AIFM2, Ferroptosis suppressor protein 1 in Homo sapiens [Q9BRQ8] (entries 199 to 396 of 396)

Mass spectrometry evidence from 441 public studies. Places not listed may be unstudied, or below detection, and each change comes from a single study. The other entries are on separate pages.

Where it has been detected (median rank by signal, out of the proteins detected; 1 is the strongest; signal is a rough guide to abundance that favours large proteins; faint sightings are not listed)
  MCF10A cells | rank 4000 of 7400 (3 studies, 2700 to 6200)
  Calu-3 cells (Homo sapiens with Severe acute respiratory syndrome coronavirus 2) | rank 4000 of 7400 (3 studies, 3100 to 4600)
  MEL202 R625G-DEG cells | rank 4100 of 7900 (1 study)
  IMR-90 cells | rank 4000 of 7500 (1 study)
  cholangiocytes | rank 4000 of 7500 (1 study)
  LM3 cells | rank 3400 of 5300 (1 study)
  EGI-1 cells | rank 3600 of 5800 (1 study)
  MDA-MB-231-LM2 cells | rank 3500 of 5600 (1 study)
  kidney tubular epithelial cells | rank 4500 of 9200 (1 study)
  SKOV3-IP1 cells | rank 3800 of 6300 (1 study)
  HMy2.C1R cells | rank 4200 of 7700 (1 study)
  CD8+ CAR-T cells | rank 3800 of 6400 (1 study)
  glioblastoma cells | rank 4100 of 7200 (3 studies, 2600 to 4500)
  BE(2)-C cells | rank 4200 of 7400 (1 study)
  U-87 MG cells | rank 4300 of 7900 (2 studies, 4200 to 4400)
  SK-N-BE(2) cells | rank 4200 of 7600 (1 study)
  K029A cells | rank 4000 of 6600 (1 study)
  MM.1S cells | rank 4300 of 7600 (2 studies, 4200 to 4300)
  OVCAR-8 cells | rank 4000 of 6600 (1 study)
  retinal pigment epithelium | rank 4100 of 7100 (1 study)
  colorectal cancer organoids | rank 3900 of 6300 (2 studies, 3600 to 4300)
  cancer-associated fibroblasts | rank 4100 of 6700 (2 studies, 3800 to 4300)
  KURAMOCHI cells | rank 3500 of 5100 (1 study)
  proximal tubular epithelial cells | rank 4000 of 6400 (1 study)
  Huh7 cells (Homo sapiens with Severe acute respiratory syndrome coronavirus 2) | rank 4400 of 7600 (1 study)
  BT-549 cells | rank 4300 of 7200 (2 studies, 3900 to 4600)
  HaCaT cells (Homo sapiens with Human alphaherpesvirus 1) | rank 3800 of 5800 (1 study)
  lymphoma cell lines | rank 4800 of 9100 (1 study)
  SD-1 cells | rank 3800 of 5700 (1 study)
  cultured breast cell line | rank 4200 of 6900 (1 study)
  Flp-In T-REx 293 cells | rank 4600 of 8300 (1 study)
  MFM223 and MDA-MB-231 cells | rank 4300 of 6900 (1 study)
  iPSC-derived macrophages | rank 4100 of 6400 (2 studies, 2100 to 6200)
  myocardium | rank 4000 of 6000 (1 study)
  pancreatic tumor | rank 4700 of 8200 (2 studies, 4600 to 4900)
  embryonic stem cells | rank 4900 of 9000 (1 study)
  SaOS-2 cells | rank 4400 of 7000 (1 study)
  AML cells | rank 4300 of 6600 (1 study)
  HFFF-TERT fibroblasts | rank 4400 of 7000 (1 study)
  PC-3 cells | rank 4500 of 7200 (4 studies, 3300 to 5900)
  TIG-3 cells | rank 4400 of 6700 (1 study)
  HFFF-TERT fibroblasts (Homo sapiens with Vaccinia virus) | rank 4600 of 7200 (1 study)
  head and neck squamous cell carcinoma tumor | rank 5200 of 9200 (1 study)
  LX-2 cells | rank 4600 of 7300 (2 studies, 4000 to 5200)
  SNU-423 cells | rank 4400 of 6600 (1 study)
  Ishikawa cells | rank 4500 of 6800 (1 study)
  jejunal mucosa | rank 4400 of 6400 (1 study)
  SW1990 cells | rank 4600 of 7000 (1 study)
  EBC-1 cells | rank 4900 of 7100 (1 study)
  OCI-Ly1 cells | rank 5400 of 7900 (1 study)
  embryoid bodies | rank 5900 of 9000 (1 study)
  MDA-MB-468 cells | rank 5900 of 8800 (2 studies, 4600 to 7300)

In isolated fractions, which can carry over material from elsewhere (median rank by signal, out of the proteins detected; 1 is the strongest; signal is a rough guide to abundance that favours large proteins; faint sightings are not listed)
  HIPEC cells, extracellular vesicles | rank 370 of 2200 (1 study)
  HIPEC cells, extracellular vesicles (Homo sapiens with Human betaherpesvirus 5) | rank 390 of 2300 (1 study)
  A549 cells, late endosomes (Homo sapiens with Influenza A virus) | rank 700 of 7200 (1 study)
  breast adipose tissue, extracellular vesicles | rank 420 of 2300 (1 study)
  THP-1 macrophages, lipid droplets | rank 420 of 1600 (1 study)
  A549 cells, early endosomes (Homo sapiens with Influenza A virus) | rank 1100 of 7400 (1 study)
  K562 cells, lysosomes | rank 910 of 3700 (1 study)

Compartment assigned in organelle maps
  nuclear outer membrane-endoplasmic reticulum membrane network | HEK293 cells
  plasma membrane | CFBE41o- cells

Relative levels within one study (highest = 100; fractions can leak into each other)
  large intestine cancer cell lines 100, pleura cancer cell lines 95, biliary tract cancer cell lines 87, urinary tract cancer cells 82, down to bone cancer cell lines 25
  BT-549 cells 100, LCC2 cells 76, HCC70 cells 72, SK-BR-3 cells 57, down to HCC1569 cells 33
  HCC38 cells 100, SUM149PT cells 90, BT-20 cells 75, MCF7 cells 63, down to T47D cells 29
  HCC2157 cells 100, MDA-MB-231 cells 88, BT-549 cells 54, HCC1599 cells 42, down to MDA-MB-453 cells 31
  hepatocytes 100, hepatic stellate cells 53, liver sinusoidal endothelial cells 14
  RKO cells 100, HT-29 cells 39, induced pluripotent stem cells 19
  foreskin fibroblasts 100, embryonic stem cells 41, embryoid bodies 28
  foreskin fibroblasts 100, embryonic stem cells 35, embryoid bodies 33
  SK-MEL-1 cells 100, SK-MEL-3 cells 38, SH-4 cells 34, RPMI-7951 cells 34, down to A375 cells 14
  CCRF-SB cells 100, COG-LL-356h cells 88, TALL-104 cells 81, KOPN-8 cells 69, down to ALL-PO cells 14
  SU.86.86 cells 100, TT cells 74, KYSE-270 cells 61
  adipocytes 100, white adipose tissue 91, stromal vascular fraction 10
  U2OS cells 100, HCT116 cells 93, RPE1 cells 69, HEK293T cells 15
  HepG2 cells 100, HuH-6 cells 87, HuH-1 cells 43, Hep3B cells 41, down to HLE cells 3
  NCI-H2030 cells 100, BLM cells 96, NCI-H1975 cells 60, SK-MEL-2 cells 59, down to K562 cells 30
  HPAC cells 100, Panc 10.05 cells 42, PANC-1 cells 32, MIA PaCa-2 cells 28, down to AsPC-1 cells 2
  HepG2 cells 100, Huh-6 cells 87, HuH-1 cells 43, Hep3B cells 41, down to HLE cells 3
  GIN8 cells membranes 100
  CaOV3 cells 100, JHOC-5 cells 36, NIH:OVCAR-3 cells 35, SK-OV-3 cells 23, down to KURAMOCHI cells 8
  NOMO-1 cells 100, K562 cells 64, MOLM-16 cells 8
  MDA-MB-231 cells 100, MCF10A cells 5, BT-549 cells 3
  fractions of MDA-MB-231 cells: blebbisomes 100, motile vesicles 71, small extracellular vesicles 56, large extracellular vesicles 38

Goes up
  actinomycin D + nutlin-3a vs untreated [human A549 lung carcinoma cells (lysate)]: 1.9-fold (n=3)
  osteogenic induction for 14 days vs growth medium (day 0), mock control cells [human ASC/TERT1 adipose-derived mesenchymal stem cells carrying an empty vector]: 7.4-fold (n=3)
  osteogenic induction for 14 days vs growth medium (day 0), control shRNA cells [human ASC/TERT1 adipose-derived mesenchymal stem cells carrying a control shRNA vector]: 6.3-fold (n=3)
  EBV infection (2 days) vs uninfected [primary B cells isolated from human peripheral blood and cultured]: 4.1-fold (n=3)
  EBV infection (4 days) vs uninfected [primary B cells isolated from human peripheral blood and cultured]: 6-fold (n=3)
  EBV infection (7 days) vs uninfected [primary B cells isolated from human peripheral blood and cultured]: 5.7-fold (n=3)
  EBV infection (14 days) vs uninfected [primary B cells isolated from human peripheral blood and cultured]: 7-fold (n=3)
  EBV infection (28 days) vs uninfected [primary B cells isolated from human peripheral blood and cultured]: 7.4-fold (n=3)
  covalent PIN1 inhibitor CL41 vs DMSO [cultured human cells]: 1.6-fold (n=2)
  covalent PIN1 inhibitor CL71 vs DMSO [cultured human cells]: 1.5-fold (n=2)
  covalent PIN1 inhibitor CL74 vs DMSO [cultured human cells]: 1.4-fold (n=2)
  Torin plus ATR inhibitor vs Torin alone [cultured human cells (FamB set)]: 1.3-fold (n=4)
  conversion into adipocyte-like cells vs non-converted fibroblasts [normal human dermal fibroblasts cultured in vitro]: 2.9-fold (n=6)
  rosiglitazone vs solvent control [adipocytes differentiated in culture from stromal vascular fraction cells of human subcutaneous adipose tissue]: 3.9-fold (n=7)
  neoplastic parenchyma vs histologically healthy acinar parenchyma [microdissected parenchymal regions of pancreas from pancreatic ductal adenocarcinoma patients]: 4.1-fold (n=9)
  BRG1 knockout after 8 months vs early time point [human HCT116 colorectal cancer cells]: 1.3-fold (n=2)
  auranofin vs untreated control [human HCT116 colorectal carcinoma cells]: 2.2-fold (n=3)
  auxin-induced UPF1 depletion (15 h) vs DMSO [human HCT116 cells with auxin-inducible degron-tagged UPF1]: 1.6-fold (n=5)
  auxin-induced UPF1 depletion (18 h) vs DMSO [human HCT116 cells with auxin-inducible degron-tagged UPF1]: 1.8-fold (n=5)
  auxin-induced UPF1 depletion (24 h) vs DMSO [human HCT116 cells with auxin-inducible degron-tagged UPF1]: 2.1-fold (n=4)
  KRAS G12D vs wild-type KRAS expression [human HEK293 Flp-In T-REx cells with tetracycline-induced KRAS-APEX2 fusion]: 1.6-fold (n=3)
  KRAS G13D vs wild-type KRAS expression [human HEK293 Flp-In T-REx cells with tetracycline-induced KRAS-APEX2 fusion]: 1.7-fold (n=3)
  doxycycline induction of GFP-TDP-43 wild type vs uninduced [human HEK-293 cells with a doxycycline-inducible GFP-TDP-43 wild type transgene]: 1.6-fold (n=4)
  ATP5F1B knockout vs wild type [human HEK293 cells]: quantified only in ATP5F1B KO (n=3)
  hypoxia (1% O2, 1 week) vs normoxia (21% O2) [human HEK293 wild-type cells]: 2.1-fold (n=3)
  elesclomol with CuCl2 vs vehicle (DMSO) [human HT-1080 fibrosarcoma cells]: 1.3-fold (n=3)
  RSL3 vs vehicle (DMSO) [human HT-1080 fibrosarcoma cells]: 1.3-fold (n=3)
  dengue virus 2 infection vs mock, in empty-vector control cells [human Huh7.5 hepatoma cells transduced with lentivirus]: 1.8-fold (n=5)
  hydrogen peroxide (2 h, lysed 24 h later) vs untreated [proliferative early-passage human IMR90 lung fibroblasts]: 1.7-fold (n=3)
  induced hepatocytes vs iPSCs, both control [induced hepatocytes differentiated from human iPSCs in culture vs human induced pluripotent stem cells]: 2.8-fold (n=5)
  LPS (24 h) vs unstimulated [human iPSC-derived macrophages (KOLF2 line) differentiated in culture]: 1.7-fold (n=3)
  day 7 of differentiation vs day 0 iPSCs [human Ff-I01 iPSCs differentiated into hepatocyte-like cells in 2D culture]: 1.4-fold (n=3)
  day 9 of differentiation vs day 0 iPSCs [human Ff-I01 iPSCs differentiated into hepatocyte-like cells in 2D culture]: 1.8-fold (n=3)
  day 11 of differentiation vs day 0 iPSCs [human Ff-I01 iPSCs differentiated into hepatocyte-like cells in 2D culture]: 1.9-fold (n=3)
  day 13 of differentiation vs day 0 iPSCs [human Ff-I01 iPSCs differentiated into hepatocyte-like cells in 2D culture]: 2.6-fold (n=3); this study has 2 more such comparisons
  CTL019 CAR-T cells (3 days) vs no CAR-T cells, non-targeting control [human JeKo-1 mantle cell lymphoma cells with CRISPR activation]: 3.4-fold (n=3)
  hepatocellular carcinoma tumor vs adjacent non-tumor tissue [liver tissue from patients with hepatocellular carcinoma]: 2.2-fold (n=124)
  hepatocellular carcinoma tumor vs adjacent non-tumorous liver [immune cell-depleted cell pellets (tumor, hepatocyte and stromal cells) from liver tissue of patients with hepatocellular carcinoma]: 1.7-fold (n=29)
  CL1-5 cell line vs CL1-0 cell line [membrane proteins from human lung adenocarcinoma cell lines]: quantified only in CL1-5 (n=3)
  stimulation (anti-CD3/CD28, IL-12, IL-18, 18 h) vs IL-2 only [IL-2 expanded human MAIT cells isolated from blood and cultured]: 1.5-fold (n=4)
  FGF2 (24 h) vs control [human MCF-7 breast cancer cells]: 1.6-fold (n=3)
  FGF4 (24 h) vs control [human MCF-7 breast cancer cells]: 1.6-fold (n=3)
  long-term estrogen-deprived (LTED) vs parental, both serum-starved and unstimulated [human MCF7 breast cancer cells]: 2.5-fold (n=3)
  tamoxifen-resistant (TAMR) vs parental, both serum-starved and unstimulated [human MCF7 breast cancer cells]: 2.1-fold (n=3)
  long-term estrogen-deprived (LTED) cells in their own estrogen-free medium vs parental cells in normal medium [human MCF7 breast cancer cells]: 2.3-fold (n=3)
  tamoxifen-resistant (TAMR) cells with 4-hydroxytamoxifen vs parental cells in normal medium [human MCF7 breast cancer cells]: 1.7-fold (n=3)
  long-term estrogen deprivation vs parental regular medium [human MCF7 breast cancer cells]: 2.3-fold (n=3)
  TR-57 (150 nM, 48 h) vs DMSO vehicle [human MDA-MB-231 triple-negative breast cancer cells]: 1.8-fold (n=11)
  MDA-MB-231 triple-negative breast cancer cells vs non-tumorigenic MCF-10A cells [human MDA-MB-231 breast cancer cells vs human MCF-10A breast epithelial cells]: 21-fold (n=9)
  interferon gamma (M1 polarisation) vs M-CSF-only control [surface proteins of human monocyte-derived macrophages differentiated in culture from CD14+ blood monocytes]: 3.6-fold (n=2)
  interleukin-4 (M2a polarisation) vs M-CSF-only control [surface proteins of human monocyte-derived macrophages differentiated in culture from CD14+ blood monocytes]: 2.4-fold (n=2)
  M1 polarization (LPS + IFN-gamma) vs M2 polarization (IL-4 + IL-13) [in vitro polarized macrophages derived from blood monocytes of healthy donors]: 2.8-fold (n=3)
  ONECUT2 induction with doxycycline vs uninduced [human NCI-H510 small cell lung cancer cells with doxycycline-inducible ONECUT2]: 1.6-fold (n=4)
  JWJ-01-306 (3 days) vs DMSO [human pancreatic ductal adenocarcinoma cells]: 1.5-fold (n=3)
  JWJ-01-306 (5 days) vs DMSO [human pancreatic ductal adenocarcinoma cells]: 1.6-fold (n=3)
  5 uM brequinar (24 h) vs DMSO [human PaTu-8902 pancreatic cancer cells]: 1.3-fold (n=3)
  compound T (48 h) vs DMSO [human PC3 cells]: 2.2-fold (n=3)
  day 18 vs day 0 of neuronal induction, 3D culture [human ReNcell neural stem cells differentiated into neurons]: 1.3-fold (n=2)
  rosiglitazone vs DMSO (4 days) [in vitro differentiated human SGBS adipocytes]: 1.7-fold (n=4)
  10 µM TBBPA vs DMSO (4 days) [in vitro differentiated human SGBS adipocytes]: 1.6-fold (n=4)
  10 µM TCBPA vs DMSO (4 days) [in vitro differentiated human SGBS adipocytes]: 1.6-fold (n=4)
  rosiglitazone vs DMSO (8 days) [in vitro differentiated human SGBS adipocytes]: 2.1-fold (n=3); this study has 4 more such comparisons
  FT671 vs DMSO, undifferentiated [human SH-SY5Y neuroblastoma cells]: 3.1-fold (n=3)
  acidic pH 6.4 vs pH 7.4, both in hypoxia [human SW1222 colorectal cancer cells]: 1.6-fold (n=3)
  SW620 vs SW480 cells [human SW620 colorectal adenocarcinoma cells vs human SW480 colorectal adenocarcinoma cells]: 1.3-fold (n=3)
  PMA-differentiated M0 macrophages vs undifferentiated THP-1 monocytes [PMA-differentiated human THP-1 macrophages vs human THP-1 cells]: 3.4-fold (n=3)
  CPSF6 knockdown vs non-silencing control, both at 32 °C [human U-2 OS osteosarcoma cells]: 1.6-fold (n=4)
  CPSF6 knockdown vs non-silencing control, both at 39 °C [human U-2 OS osteosarcoma cells]: 1.6-fold (n=4)

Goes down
  riboflavin-deficient vs 1 µM riboflavin medium, 24 h [human A375 melanoma cells]: 1.6-fold (n=5)
  riboflavin-deficient vs 1 µM riboflavin medium, 144 h [human A375 melanoma cells]: quantified only in riboflavin 144 h (n=5)
  triple-negative breast tumor vs matched adjacent non-tumor tissue [surgically resected breast tissue from patients with triple-negative breast cancer]: 4.7-fold (n=9)
  embryoid body differentiation vs undifferentiated stem cells [embryoid bodies differentiated from human H9 embryonic stem cells vs human H9 embryonic stem cells]: 1.5-fold (n=3)
  5 µM FRB44 vs untreated [patient-derived GNS166 glioma stem cells cultured as adherent neural stem cell cultures]: 1.8-fold (n=4)
  5 µM FRB56 vs untreated [patient-derived GNS166 glioma stem cells cultured as adherent neural stem cell cultures]: 1.8-fold (n=4)
  HNF4A DNA-binding domain deletion vs wild type, at day 16 [immature hepatocytes (day 16 of differentiation) derived from human embryonic stem cells]: 2.4-fold (n=4)
  25 µM mitragynine (24 h) vs DMSO vehicle [human HT-29 colorectal adenocarcinoma cells]: 2.2-fold (n=5)
  day 2 vs day 0 of neuronal differentiation [H9 human embryonic stem cells differentiating into induced neurons by NGN2 induction]: 2-fold (n=2)
  day 4 vs day 0 of neuronal differentiation [H9 human embryonic stem cells differentiating into induced neurons by NGN2 induction]: 3.8-fold (n=2)
  day 6 vs day 0 of neuronal differentiation [H9 human embryonic stem cells differentiating into induced neurons by NGN2 induction]: 6.9-fold (n=2)
  day 8 vs day 0 of neuronal differentiation [H9 human embryonic stem cells differentiating into induced neurons by NGN2 induction]: 5.8-fold (n=2); this study has 2 more such comparisons
  iPSC 201B7 vs parental dermal fibroblasts [human induced pluripotent stem cells 201B7 vs human dermal fibroblasts HDF1388 in culture]: 4.7-fold (n=3)
  day 3 of neuronal differentiation vs undifferentiated iPSCs [human KOLF2.1J iPSCs differentiated into neurons in culture]: quantified only in day 0 (n=5)
  chronic BRAF-inhibitor resistant vs parental, both DMSO-treated [human K029A melanoma cells]: 2-fold (n=3)
  ATP6V1E1 knockdown vs non-targeting control [lysosomes isolated by Lyso-IP from human K562 CRISPRi cells (total lysosomal extract)]: 2-fold (n=3)
  squamous cell carcinoma vs adenocarcinoma [early-stage non-small cell lung cancer tumours]: 1.3-fold (n=32)
  squamous cell carcinoma vs adenocarcinoma [primary non-small cell lung tumours from patients]: 2.2-fold (n=24)
  radioresistant vs parental (radiosensitive) [human MDA-MB-231 triple-negative breast cancer cells]: 1.6-fold (n=3)
  M2a (M-CSF, then IL-4 and IL-13) vs M1 (GM-CSF, then LPS and IFN-γ) [primary human monocyte-derived macrophages differentiated in vitro from blood CD14+ monocytes]: 3.9-fold (n=4)
  M2c (M-CSF, then IL-10) vs M1 (GM-CSF, then LPS and IFN-γ) [primary human monocyte-derived macrophages differentiated in vitro from blood CD14+ monocytes]: 3.7-fold (n=4)
  DOT1L inhibitor plus EZH2 inhibitor vs DMSO [human OCI-Ly18 diffuse large B cell lymphoma cells]: 3.7-fold (n=4)
  radioresistant OE33R vs parental radiosensitive OE33P [human OE33 oesophageal adenocarcinoma cells]: 2-fold (n=4)
  100 nM IMP1088 for 18 h vs DMSO [membrane proteins enriched by Triton X-114 phase separation from human P493-6 cells]: 1.7-fold (n=4)
  PC3 prostate cancer cells vs benign RWPE-1 cells, both in MEM [human PC3 prostate cancer cells vs human RWPE-1 benign prostate epithelial cells]: 2.3-fold (n=3)

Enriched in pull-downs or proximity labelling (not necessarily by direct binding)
  x-alk-IAA probe with UV vs DMSO vehicle [neutravidin pull-downs of clicked probe-labeled proteins from human epithelial cancer cells]: quantified only in x-alk-IAA UV (n=4)
  x-alk-IAA probe with UV vs without UV [neutravidin pull-downs of clicked probe-labeled proteins from human epithelial cancer cells]: quantified only in x-alk-IAA UV (n=4)
  RPN1-biotin pull-down vs untagged wild-type control, not cross-linked [streptavidin pull-downs from human HCT116 cells]: quantified only in RPN1 tag (n=2)
  wild-type GCase pull-down vs empty vector control [anti-FLAG pull-downs from human Flp-In T-REx HEK293 cells inducibly expressing V5-FLAG-tagged GCase or empty vector]: 4.8-fold (n=2)
  E326K GCase pull-down vs empty vector control [anti-FLAG pull-downs from human Flp-In T-REx HEK293 cells inducibly expressing V5-FLAG-tagged GCase or empty vector]: 3.7-fold (n=2)

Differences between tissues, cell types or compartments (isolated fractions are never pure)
  late vs early endosomes, infected without amphotericin B [Homo sapiens A549 cells]: 1.8-fold higher (n=3)
  primary adipocytes vs stromal vascular fraction [Homo sapiens]: 9.9-fold higher (n=7)
  isolated cerebral vessels vs bulk cortical tissue [cortical brain tissue of healthy adult humans]: 12-fold higher (n=4)
  foreskin fibroblasts vs H9 embryonic stem cells [Homo sapiens]: 2.4-fold higher (n=3)
  foreskin fibroblasts vs HS980 embryonic stem cells [Homo sapiens]: 2.9-fold higher (n=3)
  immortalized HCMEC/D3 cells vs primary HBMVEC [Homo sapiens]: 2.4-fold higher (n=3)
  HepG2 cells vs PH5CH hepatocytes [Homo sapiens]: 3-fold higher (n=3)
  HLE cells vs PH5CH hepatocytes [Homo sapiens]: 12-fold lower (n=3)
  KURAMOCHI vs NIHOVCAR3 cells [Homo sapiens]: 4.1-fold lower (n=6)
  KURAMOCHI vs CAOV3 cells [Homo sapiens]: 12-fold lower (n=6)
  liver sinusoidal endothelial cells vs hepatocytes [Homo sapiens]: 7.4-fold lower (n=3)
  RKO cells vs iPSCs [Homo sapiens]: 5.3-fold higher (n=3)
  fibroblast-like synoviocytes vs mesenchymal stromal cells [Homo sapiens]: 2.8-fold higher (n=5)
  extracellular vesicles vs whole cell lysate [Homo sapiens trophectoderm stem cells]: quantified only in EVs (n=6)
  visceral vs subcutaneous adipose tissue [Homo sapiens]: 1.6-fold higher (n=32)
  whole adipose tissue vs stromal vascular fraction [Homo sapiens]: 9.4-fold higher (n=7)

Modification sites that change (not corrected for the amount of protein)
  K63 GlyGly(K) remnant of ubiquitin and ISG15 conjugation (Q9BRQ8): ISG15 knockdown vs control [lipid droplets isolated from oleic acid-treated, Mycobacterium tuberculosis-infected human THP-1 macrophages]: quantified only in Control (n=3)